**Gallus gallus PDIA3, Protein disulfide-isomerase A3**

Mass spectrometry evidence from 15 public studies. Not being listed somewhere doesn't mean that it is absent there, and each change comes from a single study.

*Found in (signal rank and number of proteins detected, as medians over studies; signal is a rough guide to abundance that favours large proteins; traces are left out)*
DF-1 cells (Gallus gallus with Infectious bursal disease virus) [no. 14 of 2900 (1 study)]
DF-1 cells [no. 16 of 2800 (1 study)]
bursa of Fabricius (Gallus gallus with Reticuloendotheliosis virus) [no. 29 of 5600 (1 study)]
embryonic fibroblasts [no. 24 of 2300 (1 study)]
skeletal muscle [no. 22 of 1000 (1 study)]
midbrain [no. 52 of 5800 (1 study)]
DT40 cells [no. 50 of 5100 (2 studies, 20 to 80)]
liver [no. 41 of 3300 (2 studies, 27 to 55)]
brain [no. 110 of 6300 (1 study)]
upper beak epithelium [no. 170 of 1500 (1 study)]
breast muscle [no. 160 of 840 (2 studies, 150 to 170)]
blood plasma [no. 180 of 660 (1 study)]
egg tooth [no. 350 of 1400 (1 study)]

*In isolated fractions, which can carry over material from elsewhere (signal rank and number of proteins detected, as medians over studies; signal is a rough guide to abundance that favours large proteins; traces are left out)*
pectoralis major muscle, sarcoplasmic reticulum [no. 62 of 1700 (1 study)]
DT40 cells, chromatin [no. 750 of 4200 (1 study)]

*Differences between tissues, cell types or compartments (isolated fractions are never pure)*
migrasomes (collagen) vs cell body, in Gallus gallus embryo cells: 2.8x higher (n=3)
migrasomes (trypsin) vs cell body, in Gallus gallus embryo cells: 3.2x higher (n=2)